# PF3D7_1458600 (Zinc finger protein, putative), Plasmodium falciparum

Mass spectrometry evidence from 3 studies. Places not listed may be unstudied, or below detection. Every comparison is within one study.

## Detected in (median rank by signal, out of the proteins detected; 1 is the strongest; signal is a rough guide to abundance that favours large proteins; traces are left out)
gametocytes | #1200 of 4300 (1 study)
asexual blood stage (Plasmodium falciparum with Homo sapiens) | #1800 of 5900 (1 study)
cultured cells | #2100 of 3800 (2 studies, 1900 to 2200)